lip2, Lipase 2, Staphylococcus aureus

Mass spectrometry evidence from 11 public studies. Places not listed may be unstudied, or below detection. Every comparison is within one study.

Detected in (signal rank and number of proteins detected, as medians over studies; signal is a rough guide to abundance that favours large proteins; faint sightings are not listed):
  cultured cells  no. 850 of 1600 (5 studies, 260 to 1100)

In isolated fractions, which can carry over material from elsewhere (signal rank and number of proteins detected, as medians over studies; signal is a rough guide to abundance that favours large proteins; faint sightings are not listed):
  cultured cells, culture medium  no. 20 of 550 (2 studies, 2 to 37)
  cultured cells, cytoplasm  no. 68 of 730 (1 study)

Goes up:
  stationary phase vs exponential phase — Staphylococcus aureus NCTC8325 cultures in Mueller-Hinton broth — 6.6× (n=4)
  TiO2 nanotube surface vs plain 3D-printed titanium surface — Staphylococcus aureus NCTC 8325 bacteria adhered to 3D-printed Ti-6Al-4V ELI surfaces for 8 h — 2.1× (n=3)

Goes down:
  stp deletion vs wild type — Staphylococcus aureus cultures exposed to acidic DMEM — 1.8× (n=4)
  monensin-resistant mutant 2 vs susceptible parent strain — Staphylococcus aureus USA300 JE2 strains grown in Mueller-Hinton broth — 2× (n=2)
  monensin-resistant mutant 4 vs susceptible parent strain — Staphylococcus aureus USA300 JE2 strains grown in Mueller-Hinton broth — 1.7× (n=2)
  3.13 µM I16 vs DMSO, stationary phase — Staphylococcus aureus NCTC 8325 cultures in stationary growth phase — 1.8× (n=3)
  SS1045B (0.5 uM, 18 h) vs DMSO vehicle — culture supernatant (secretome) of methicillin-resistant Staphylococcus aureus MRSA-1369 grown in chemically defined medium — 3.3× (n=3)

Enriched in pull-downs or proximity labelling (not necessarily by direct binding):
  HPOXyne probe pull-down vs DMSO control pull-down — streptavidin pull-downs of desthiobiotin-clicked proteins from Staphylococcus aureus NCTC 8325 cells — 6.2× (n=3)
  MpPPyneOX probe pull-down vs DMSO control pull-down — streptavidin pull-downs of desthiobiotin-clicked proteins from Staphylococcus aureus NCTC 8325 cells — 11× (n=3)
  iBynePOX probe pull-down vs DMSO control pull-down — streptavidin pull-downs of desthiobiotin-clicked proteins from Staphylococcus aureus NCTC 8325 cells — 7.7× (n=3)